== Caenorhabditis elegans tgs-1, Trimethylguanosine synthase ==

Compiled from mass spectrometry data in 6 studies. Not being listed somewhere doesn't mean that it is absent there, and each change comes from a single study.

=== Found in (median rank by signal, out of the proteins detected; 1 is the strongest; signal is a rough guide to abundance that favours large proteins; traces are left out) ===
whole organism: no. 2800 of 5200 (2 studies, 2100 to 3400)
whole animal: no. 2900 of 5000 (3 studies, 2300 to 3200)

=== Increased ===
day 6 vs day 0, wild type [insoluble protein aggregates from Caenorhabditis elegans]: 2× (n=3)